Title: HDDC2, 5'-deoxynucleotidase HDDC2 in Bos taurus

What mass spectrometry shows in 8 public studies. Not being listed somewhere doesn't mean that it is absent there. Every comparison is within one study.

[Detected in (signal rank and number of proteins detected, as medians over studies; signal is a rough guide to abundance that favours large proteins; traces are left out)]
* submandibular gland — no. 1000 of 3100 (1 study)
* sperm — no. 900 of 1700 (3 studies, 620 to 1200)
* testis — no. 1700 of 4400 (1 study)
* MDBK cells (Bos taurus with Caprine alphaherpesvirus 1) — no. 1600 of 3100 (1 study)
* MDBK cells — no. 1800 of 3100 (1 study)
* granulosa cells — no. 2200 of 4100 (1 study)
* kidney — no. 2600 of 5200 (1 study)